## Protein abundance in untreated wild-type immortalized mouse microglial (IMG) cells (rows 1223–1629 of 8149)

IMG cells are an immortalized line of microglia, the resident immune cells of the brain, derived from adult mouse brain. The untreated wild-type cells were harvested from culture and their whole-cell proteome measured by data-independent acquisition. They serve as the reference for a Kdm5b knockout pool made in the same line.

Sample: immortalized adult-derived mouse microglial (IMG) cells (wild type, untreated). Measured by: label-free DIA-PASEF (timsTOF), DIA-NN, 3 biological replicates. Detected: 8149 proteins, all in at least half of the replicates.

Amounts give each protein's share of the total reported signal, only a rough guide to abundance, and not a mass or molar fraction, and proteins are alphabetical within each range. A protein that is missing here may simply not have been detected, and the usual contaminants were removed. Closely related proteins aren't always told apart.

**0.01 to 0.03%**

| gene | protein |
| --- | --- |
| 4931406C07Rik | RIKEN cDNA 4931406C07 gene |
| Abhd11 | sn-1-specific diacylglycerol lipase ABHD11 |
| Abracl | Costars family protein ABRACL |
| Abraxas2 | BRISC complex subunit Abraxas 2 |
| Acat2 | Acetyl-CoA acetyltransferase, cytosolic |
| Aco1 | Cytoplasmic aconitate hydratase |
| Acot9 | Acyl-coenzyme A thioesterase 9, mitochondrial |
| Acp6 | Lysophosphatidic acid phosphatase type 6 |
| Acsl5 | Long-chain-fatty-acid--CoA ligase 5 |
| Actl6a | Actin-like protein 6A |
| Adarb1 | Double-stranded RNA-specific editase 1 |
| Adgre5 | Adhesion G protein-coupled receptor E5 |
| Adprh | ADP-ribosylhydrolase ARH1 |
| Agps | Alkyldihydroxyacetonephosphate synthase, peroxisomal |
| Aim2 | Interferon-inducible protein AIM2 |
| Aip | AH receptor-interacting protein |
| Akr1b10 | Aldo-keto reductase family 1, member B10 (aldose reductase) |
| Akr7a2 | Aflatoxin B1 aldehyde reductase member 2 |
| Alox5ap | Arachidonate 5-lipoxygenase-activating protein |
| Ampd2 | AMP deaminase 2 |
| Amy1/Amy2a5 | Alpha-amylase 1 |
| Ap1b1 | AP-1 complex subunit beta-1 |
| Ap1g1 | AP-1 complex subunit gamma-1 |
| Ap1m1 | AP-1 complex subunit mu-1 |
| Ap2a2 | AP-2 complex subunit alpha-2 |
| Ap3b1 | AP-3 complex subunit beta-1 |
| Ap3d1 | AP-3 complex subunit delta-1 |
| Ap3m1 | AP-3 complex subunit mu-1 |
| Apip | Methylthioribulose-1-phosphate dehydratase |
| Apool | MICOS complex subunit Mic27 |
| Arl8a | ADP-ribosylation factor-like protein 8A |
| Arln | Sarcoplasmic/endoplasmic reticulum calcium ATPase regulator ARLN |
| Arrb2 | Beta-arrestin-2 |
| Atad1 | Outer mitochondrial transmembrane helix translocase |
| Atg2a | Autophagy-related protein 2 homolog A |
| Atp5me | ATP synthase F(0) complex subunit e, mitochondrial |
| Atxn10 | Ataxin-10 |
| Atxn2l | Ataxin-2-like protein |
| Bag6 | Large proline-rich protein BAG6 |
| Banf1 | Barrier-to-autointegration factor |
| Bcap29 | B-cell receptor-associated protein 29 |
| Bcap31 | B-cell receptor-associated protein 31 |
| Bdh1 | D-beta-hydroxybutyrate dehydrogenase, mitochondrial |
| Bin1 | Myc box-dependent-interacting protein 1 |
| Bloc1s4 | Biogenesis of lysosome-related organelles complex 1 subunit 4 |
| Bpnt1 | 3'(2'),5'-bisphosphate nucleotidase 1 |
| Bsg | Basigin |
| Bud31 | Protein BUD31 homolog |
| Cadm1 | Cell adhesion molecule 1 |
| Calu | Calumenin |
| Casp1 | Caspase-1 |
| Cbx5 | Chromobox protein homolog 5 |
| Cc2d1a | Coiled-coil and C2 domain-containing protein 1A |
| Ccdc47 | PAT complex subunit CCDC47 |
| Cd93 | Complement component C1q receptor |
| Cdt1 | DNA replication factor Cdt1 |
| Celf1 | CUGBP Elav-like family member 1 |
| Cfdp1 | Craniofacial development protein 1 |
| Chordc1 | Cysteine and histidine-rich domain-containing protein 1 |
| Chtop | Chromatin target of PRMT1 protein |
| Cisd1 | CDGSH iron-sulfur domain-containing protein 1 |
| Cisd2 | CDGSH iron-sulfur domain-containing protein 2 |
| Clint1 | Clathrin interactor 1 |
| Clptm1 | Putative lipid scramblase CLPTM1 |
| Cltb | Clathrin light chain B |
| Cog3 | Conserved oligomeric Golgi complex subunit 3 |
| Comt | Catechol O-methyltransferase |
| Copg2 | Coatomer subunit gamma-2 |
| Cops5 | COP9 signalosome complex subunit 5 |
| Cops6 | COP9 signalosome complex subunit 6 |
| Cops8 | COP9 signalosome complex subunit 8 |
| Cpne1 | Copine-1 |
| Cpne3 | Copine-3 |
| Crkl | Crk-like protein |
| Csde1 | Cold shock domain-containing protein E1 |
| Csrp1 | Cysteine and glycine-rich protein 1 |
| Ctc1 | CST complex subunit CTC1 |
| Cth | Cystathionine gamma-lyase |
| Ctnnbl1 | Beta-catenin-like protein 1 |
| Ctps2 | CTP synthase 2 |
| Cul5 | Cullin-5 |
| Cuta | Protein CutA |
| Dbt | Lipoamide acyltransferase component of branched-chain alpha-keto acid dehydrogenase complex, mitochondrial |
| Dcps | m7GpppX diphosphatase |
| Ddx23 | RNA helicase |
| Ddx27 | Probable ATP-dependent RNA helicase DDX27 |
| Dglucy | D-glutamate cyclase, mitochondrial |
| Dhrs1 | Dehydrogenase/reductase SDR family member 1 |
| Diaph1 | Protein diaphanous homolog 1 |
| Dnaja3 | DnaJ homolog subfamily A member 3, mitochondrial |
| Dnajc11 | DnaJ homolog subfamily C member 11 |
| Dnajc16 | DnaJ homolog subfamily C member 16 |
| Dnm1l | Dynamin-1-like protein |
| Dnm2 | Dynamin-2 |
| Dnm3 | Dynamin-3 |
| Dnmt1 | DNA (cytosine-5)-methyltransferase 1 |
| Dnpep | Aspartyl aminopeptidase |
| Dock2 | Dedicator of cytokinesis protein 2 |
| Dut | Deoxyuridine 5'-triphosphate nucleotidohydrolase |
| Dync1i2 | Cytoplasmic dynein 1 intermediate chain 2 |
| Dynlt1 | Dynein light chain Tctex-type 1 |
| Ebna1bp2 | Probable rRNA-processing protein EBP2 |
| Edc4 | Enhancer of mRNA-decapping protein 4 |
| Efcab5 | EF-hand calcium-binding domain-containing protein 5 |
| Eif2s3y | Eukaryotic translation initiation factor 2 subunit 3, Y-linked |
| Eif4g2 | Eukaryotic translation initiation factor 4 gamma 2 |
| Elmo1 | Engulfment and cell motility protein 1 |
| Elob | Elongin-B |
| Elovl1 | Very long chain fatty acid elongase 1 |
| Elp1 | Elongator complex protein 1 |
| Elp3 | Elongator complex protein 3 |
| Emc3 | ER membrane protein complex subunit 3 |
| Emd | Emerin |
| Eno3 | Beta-enolase |
| Ep300 | Histone acetyltransferase p300 |
| Eps8 | Epidermal growth factor receptor kinase substrate 8 |
| Erap1 | Endoplasmic reticulum aminopeptidase 1 |
| Ergic1 | Endoplasmic reticulum-Golgi intermediate compartment protein 1 |
| Erlin2 | Erlin-2 |
| Ero1a | ERO1-like protein alpha |
| Erp44 | Endoplasmic reticulum resident protein 44 |
| Esf1 | ESF1 homolog |
| Etfdh | Electron transfer flavoprotein-ubiquinone oxidoreductase, mitochondrial |
| Exoc4 | Exocyst complex component 4 |
| Exosc3 | Exosome complex component RRP40 |
| Far1 | Fatty acyl-CoA reductase 1 |
| Fdx1 | Adrenodoxin, mitochondrial |
| Fip1l1 | Pre-mRNA 3'-end-processing factor FIP1 |
| Fkbp11 | Peptidyl-prolyl cis-trans isomerase FKBP11 |
| Fnbp1 | Formin-binding protein 1 |
| Fubp3 | Far upstream element (FUSE)-binding protein 3 |
| Fuca1 | Tissue alpha-L-fucosidase |
| Gal3st4 | Galactose-3-O-sulfotransferase 4 |
| Galk2 | N-acetylgalactosamine kinase |
| Galnt7 | N-acetylgalactosaminyltransferase 7 |
| Gatd3 | Glutamine amidotransferase-like class 1 domain-containing protein 3, mitochondrial |
| Gcc2 | GRIP and coiled-coil domain-containing protein 2 |
| Gclm | Glutamate--cysteine ligase regulatory subunit |
| Gcn1 | Stalled ribosome sensor GCN1 |
| Gfpt1 | Glutamine--fructose-6-phosphate aminotransferase [isomerizing] 1 |
| Gfus | GDP-L-fucose synthase |
| Gga2 | ADP-ribosylation factor-binding protein GGA2 |
| Git1 | ARF GTPase-activating protein GIT1 |
| Gk | Glycerol kinase |
| Glb1 | Beta-galactosidase |
| Glg1 | Golgi apparatus protein 1 |
| Glrx5 | Glutaredoxin-related protein 5, mitochondrial |
| Gmip | GEM-interacting protein |
| Gmppb | Mannose-1-phosphate guanylyltransferase catalytic subunit beta |
| Gmpr2 | GMP reductase 2 |
| Gns | N-acetylglucosamine-6-sulfatase |
| Gpatch8 | G patch domain-containing protein 8 |
| Gsdmd | Gasdermin-D |
| Gsr | Glutathione reductase, mitochondrial |
| Gyg1 | Glycogenin-1 |
| H1-1 | Histone H1.1 |
| Hbs1l | HBS1-like protein |
| Hcfc1 | Host cell factor 1 |
| Hdhd2 | Haloacid dehalogenase-like hydrolase domain-containing protein 2 |
| Heatr1 | HEAT repeat-containing protein 1 |
| Hmgcl | Hydroxymethylglutaryl-CoA lyase, mitochondrial |
| Hnrnpdl | Heterogeneous nuclear ribonucleoprotein D-like |
| Hpcal1 | Hippocalcin-like protein 1 |
| Hspa1b/Hspa1a | Heat shock 70 kDa protein 1B |
| Idi1 | Isopentenyl-diphosphate Delta-isomerase 1 |
| Igf2r | Cation-independent mannose-6-phosphate receptor |
| Ilf2 | Interleukin enhancer-binding factor 2 |
| Impa2 | Inositol monophosphatase 2 |
| Ipo9 | Importin-9 |
| Kif5b | Kinesin-1 heavy chain |
| Kpna6 | Importin subunit alpha-7 |
| Lamtor2 | Ragulator complex protein LAMTOR2 |
| Lamtor3 | Ragulator complex protein LAMTOR3 |
| Larp7 | La-related protein 7 |
| Las1l | Ribosomal biogenesis protein LAS1L |
| Ldah | Lipid droplet-associated hydrolase |
| Lgmn | Legumain |
| Lilrb4a | Leukocyte immunoglobulin-like receptor subfamily B member 4A |
| Limd2 | LIM domain-containing protein 2 |
| Lims1 | LIM and senescent cell antigen-like-containing domain protein 1 |
| Lrrc47 | Leucine-rich repeat-containing protein 47 |
| Lsm2 | U6 snRNA-associated Sm-like protein LSm2 |
| Lsm6 | U6 snRNA-associated Sm-like protein LSm6 |
| Lsp1 | Lymphocyte-specific protein 1 |
| Luc7l3 | Luc7-like protein 3 |
| Lyar | Cell growth-regulating nucleolar protein |
| Lyn | Tyrosine-protein kinase Lyn |
| Macrod1 | ADP-ribose glycohydrolase MACROD1 |
| Magoh | Protein mago nashi homolog |
| Magt1 | Dolichyl-diphosphooligosaccharide--protein glycosyltransferase subunit MAGT1 |
| Mak16 | Protein MAK16 homolog |
| Map4 | Microtubule-associated protein 4 |
| Marcksl1 | MARCKS-related protein |
| Mark3 | MAP/microtubule affinity-regulating kinase 3 |
| Mavs | Mitochondrial antiviral-signaling protein |
| Mcm2 | DNA replication licensing factor MCM2 |
| Mcm3 | DNA replication licensing factor MCM3 |
| Mcm4 | DNA replication licensing factor MCM4 |
| Mcm6 | DNA replication licensing factor MCM6 |
| Mecr | Enoyl-[acyl-carrier-protein] reductase, mitochondrial |
| Metap1 | Methionine aminopeptidase 1 |
| Mgst3 | Glutathione S-transferase 3, mitochondrial |
| Micos10 | MICOS complex subunit Mic10 |
| Mob1b/Mob1a | MOB kinase activator 1B |
| Mpeg1 | Macrophage-expressed gene 1 protein |
| Mri1 | Methylthioribose-1-phosphate isomerase |
| Mrps22 | Small ribosomal subunit protein mS22 |
| Mrto4 | mRNA turnover protein 4 homolog |
| Mvd | Diphosphomevalonate decarboxylase |
| Mydgf | Myeloid-derived growth factor |
| Myl12b | Myosin regulatory light chain 12B |
| Myo1c | Unconventional myosin-Ic |
| Myo1f | Unconventional myosin-If |
| Naa25 | N-alpha-acetyltransferase 25, NatB auxiliary subunit |
| Naa50 | N-alpha-acetyltransferase 50 |
| Naglu | Alpha-N-acetylglucosaminidase |
| Napa | Alpha-soluble NSF attachment protein |
| Nat10 | RNA cytidine acetyltransferase |
| Naxe | NAD(P)H-hydrate epimerase |
| Ncbp1 | Nuclear cap-binding protein subunit 1 |
| Ncf1 | Neutrophil cytosol factor 1 |
| Ncln | BOS complex subunit NCLN |
| Ndufa10 | NADH dehydrogenase [ubiquinone] 1 alpha subcomplex subunit 10, mitochondrial |
| Ndufa12 | NADH dehydrogenase [ubiquinone] 1 alpha subcomplex subunit 12 |
| Ndufab1 | Acyl carrier protein, mitochondrial |
| Ndufb3 | NADH dehydrogenase [ubiquinone] 1 beta subcomplex subunit 3 |
| Ndufs3 | NADH dehydrogenase [ubiquinone] iron-sulfur protein 3, mitochondrial |
| Ndufs6 | NADH dehydrogenase [ubiquinone] iron-sulfur protein 6, mitochondrial |
| Ndufs7 | NADH dehydrogenase [ubiquinone] iron-sulfur protein 7, mitochondrial |
| Nedd4 | E3 ubiquitin-protein ligase NEDD4 |
| Nip7 | 60S ribosome subunit biogenesis protein NIP7 homolog |
| Nipbl | Nipped-B-like protein |
| Nit2 | Omega-amidase NIT2 |
| Nle1 | Notchless protein homolog 1 |
| Nmral1 | NmrA-like family domain-containing protein 1 |
| Nmt1 | Glycylpeptide N-tetradecanoyltransferase 1 |
| Noc2l | Nucleolar complex protein 2 homolog |
| Nomo1 | BOS complex subunit NOMO1 |
| Nop16 | Nucleolar protein 16 |
| Nqo2 | Ribosyldihydronicotinamide dehydrogenase [quinone] |
| Nras | GTPase NRas |
| Nrdc | Nardilysin |
| Nt5c | 5'(3')-deoxyribonucleotidase, cytosolic type |
| Nudt21 | Cleavage and polyadenylation specificity factor subunit 5 |
| Nup205 | Nucleoporin 205 |
| Nup214 | Nuclear pore complex protein Nup214 |
| Nup50 | Nuclear pore complex protein Nup50 |
| Nup54 | Nuclear pore complex protein Nup54 |
| Nup98 | Nuclear pore complex protein Nup98-Nup96 |
| Oxr1 | Oxidation resistance protein 1 |
| Oxsr1 | Serine/threonine-protein kinase OSR1 |
| P10404 | MLV-related proviral Env polyprotein |
| Pacsin2 | Protein kinase C and casein kinase substrate in neurons protein 2 |
| Pars2 | Probable proline--tRNA ligase, mitochondrial |
| Patl1 | Protein PAT1 homolog 1 |
| Pbdc1 | Protein PBDC1 |
| Pccb | Propionyl-CoA carboxylase beta chain, mitochondrial |
| Pepd | Xaa-Pro dipeptidase |
| Pgrmc2 | Membrane-associated progesterone receptor component 2 |
| Phf5a | PHD finger-like domain-containing protein 5A |
| Phip | PH-interacting protein |
| Pik3r4 | Phosphoinositide 3-kinase regulatory subunit 4 |
| Pmpca | Mitochondrial-processing peptidase subunit alpha |
| Pmpcb | Mitochondrial-processing peptidase subunit beta |
| Pno1 | RNA-binding protein PNO1 |
| Polr1c | DNA-directed RNA polymerases I and III subunit RPAC1 |
| Polr2e | DNA-directed RNA polymerases I, II, and III subunit RPABC1 |
| Polr3f | DNA-directed RNA polymerase III subunit RPC6 |
| Pon3 | Serum paraoxonase/lactonase 3 |
| Ppil1 | Peptidyl-prolyl cis-trans isomerase-like 1 |
| Ppp1cc | Serine/threonine-protein phosphatase PP1-gamma catalytic subunit |
| Ppp1r7 | Protein phosphatase 1 regulatory subunit 7 |
| Ppp2r5d | Serine/threonine-protein phosphatase 2A 56 kDa regulatory subunit |
| Ppp5c | Serine/threonine-protein phosphatase 5 |
| Prkacb | cAMP-dependent protein kinase catalytic subunit beta |
| Prkcd | Protein kinase C delta type |
| Prpf4 | U4/U6 small nuclear ribonucleoprotein Prp4 |
| Prpsap2 | Phosphoribosyl pyrophosphate synthase-associated protein 2 |
| Psmb8 | Proteasome subunit beta type-8 |
| Psmd5 | 26S proteasome non-ATPase regulatory subunit 5 |
| Psmd6 | 26S proteasome non-ATPase regulatory subunit 6 |
| Psmd9 | 26S proteasome non-ATPase regulatory subunit 9 |
| Psme3 | Proteasome activator complex subunit 3 |
| Ptrh2 | Peptidyl-tRNA hydrolase 2, mitochondrial |
| Pum3 | Pumilio homolog 3 |
| Pwp2 | Periodic tryptophan protein 2 homolog |
| Qrsl1 | Glutamyl-tRNA(Gln) amidotransferase subunit A, mitochondrial |
| Rab18 | Ras-related protein Rab-18 |
| Rab21 | Ras-related protein Rab-21 |
| Rab31 | Ras-related protein Rab-31 |
| Rab5a | Ras-related protein Rab-5A |
| Rab5b | Ras-related protein Rab-5B |
| Rabl2 | Rab-like protein 2A |
| Rae1 | mRNA export factor |
| Ralgapa2 | Ral GTPase-activating protein subunit alpha-2 |
| Rap1a | Ras-related protein Rap-1A |
| Rap2b | Ras-related protein Rap-2b |
| Rdh11 | Retinol dehydrogenase 11 |
| Rel | Proto-oncogene c-Rel |
| Rer1 | Protein RER1 |
| Rfc4 | Replication factor C subunit 4 |
| Rfc5 | Replication factor C subunit 5 |
| Rnf213 | E3 ubiquitin-protein ligase RNF213 |
| Rpa2 | Replication protein A 32 kDa subunit |
| Rps6ka1 | Ribosomal protein S6 kinase alpha-1 |
| Rraga | Ras-related GTP-binding protein A |
| Rrp12 | RRP12-like protein |
| Rrs1 | Ribosome biogenesis regulatory protein homolog |
| Safb | Scaffold attachment factor B1 |
| Samm50 | Sorting and assembly machinery component 50 homolog |
| Sap18 | Histone deacetylase complex subunit SAP18 |
| Sar1a | Small COPII coat GTPase SAR1A |
| Sart3 | Spliceosome associated factor 3, U4/U6 recycling protein |
| Scamp3 | Secretory carrier-associated membrane protein 3 |
| Sdcbp | Syntenin-1 |
| Sec13 | Protein SEC13 homolog |
| Sec23ip | SEC23-interacting protein |
| Sec24c | Sec24-related gene family, member C (S. cerevisiae) |
| Shoc2 | Leucine-rich repeat protein SHOC-2 |
| Shtn1 | Shootin-1 |
| Sirpa | Tyrosine-protein phosphatase non-receptor type substrate 1 |
| Skic8 | Superkiller complex protein 8 |
| Smap | Small acidic protein |
| Smarca5 | SWI/SNF-related matrix-associated actin-dependent regulator of chromatin subfamily A member 5 |
| Smarcc1 | SWI/SNF complex subunit SMARCC1 |
| Smpdl3b | Acid sphingomyelinase-like phosphodiesterase 3b |
| Sms | Spermine synthase |
| Smu1 | WD40 repeat-containing protein SMU1 |
| Snrpa | U1 small nuclear ribonucleoprotein A |
| Snrpb2 | U2 small nuclear ribonucleoprotein B'' |
| Snw1 | SNW domain-containing protein 1 |
| Snx9 | Sorting nexin-9 |
| Spns1 | Protein spinster homolog 1 |
| Sptan1 | Spectrin alpha chain, non-erythrocytic 1 |
| Sri | Sorcin |
| Srp14 | Signal recognition particle 14 kDa protein |
| Srp54 | Signal recognition particle subunit SRP54 |
| Srp68 | Signal recognition particle subunit SRP68 |
| Srp72 | Signal recognition particle subunit SRP72 |
| Srpra | Signal recognition particle receptor subunit alpha |
| Srrt | Serrate RNA effector molecule homolog |
| Ssbp1 | Single-stranded DNA-binding protein, mitochondrial |
| Stat3 | Signal transducer and activator of transcription 3 |
| Stk4 | Serine/threonine-protein kinase 4 |
| Strbp | Spermatid perinuclear RNA-binding protein |
| Stt3b | Dolichyl-diphosphooligosaccharide--protein glycosyltransferase subunit STT3B |
| Stx3 | Syntaxin-3 |
| Surf4 | Surfeit locus protein 4 |
| Syap1 | Synapse-associated protein 1 |
| Sympk | Symplekin |
| Sypl1 | Synaptophysin-like protein 1 |
| Tbc1d17 | TBC1 domain family member 17 |
| Tbcb | Tubulin-folding cofactor B |
| Tbl3 | Transducin beta-like protein 3 |
| Tcerg1 | Transcription elongation regulator 1 |
| Tcof1 | Treacle protein |
| Thrap3 | Thyroid hormone receptor-associated protein 3 |
| Thumpd1 | THUMP domain-containing protein 1 |
| Tial1 | Nucleolysin TIAR |
| Tigar | Fructose-2,6-bisphosphatase TIGAR |
| Timm13 | Mitochondrial import inner membrane translocase subunit Tim13 |
| Timm23 | Mitochondrial import inner membrane translocase subunit Tim23 |
| Timm50 | Mitochondrial import inner membrane translocase subunit TIM50 |
| Tm9sf2 | Transmembrane 9 superfamily member 2 |
| Tmem205 | Transmembrane protein 205 |
| Tmlhe | Trimethyllysine dioxygenase, mitochondrial |
| Tmx3 | Protein disulfide-isomerase TMX3 |
| Tomm22 | Mitochondrial import receptor subunit TOM22 homolog |
| Tomm6 | Mitochondrial import receptor subunit TOM6 homolog |
| Tomm70 | Mitochondrial import receptor subunit TOM70 |
| Top2b | DNA topoisomerase 2-beta |
| Tpd52l2 | Tumor protein D54 |
| Tra2a | Transformer-2 protein homolog alpha |
| Triobp | TRIO and F-actin-binding protein |
| Trmt112 | Multifunctional methyltransferase subunit TRM112-like protein |
| Trnt1 | CCA tRNA nucleotidyltransferase 1, mitochondrial |
| Trpv2 | Transient receptor potential cation channel subfamily V member 2 |
| Tsfm | Elongation factor Ts, mitochondrial |
| Tsn | Translin |
| Tsr1 | Pre-rRNA-processing protein TSR1 homolog |
| Ttc27 | Tetratricopeptide repeat protein 27 |
| Ttll12 | Tubulin--tyrosine ligase-like protein 12 |
| Tuba1a | Tubulin alpha-1A chain |
| Tubb4a | Tubulin beta-4A chain |
| Txn2 | Thioredoxin, mitochondrial |
| Uba5 | Ubiquitin-like modifier-activating enzyme 5 |
| Ube2k | Ubiquitin-conjugating enzyme E2 K |
| Ubfd1 | Ubiquitin domain-containing protein UBFD1 |
| Ugt1a6 | UDP-glucuronosyltransferase 1A6 |
| Unc45a | Protein unc-45 homolog A |
| Uqcrfs1 | Cytochrome b-c1 complex subunit Rieske, mitochondrial |
| Usp7 | Ubiquitin carboxyl-terminal hydrolase 7 |
| Utp18 | U3 small nucleolar RNA-associated protein 18 homolog |
| Utp4 | U3 small nucleolar RNA-associated protein 4 homolog |
| Vma21 | Vacuolar ATPase assembly integral membrane protein Vma21 |
| Was | Actin nucleation-promoting factor WAS |
| Wbp11 | WW domain-binding protein 11 |
| Wdr3 | WD repeat-containing protein 3 |
| Wdr36 | WD repeat domain 36 |
| Wdr5 | WD repeat-containing protein 5 |
| Xpot | Exportin-T |
| Ythdc2 | 3'-5' RNA helicase YTHDC2 |
| Ythdf2 | YTH domain-containing family protein 2 |
| Zfp36l2 | mRNA decay activator protein ZFP36L2 |
| Zgrf1 | 5'-3' DNA helicase ZGRF1 |
| Zmynd11 | Zinc finger MYND domain-containing protein 11 |
| Znrf2 | E3 ubiquitin-protein ligase ZNRF2 |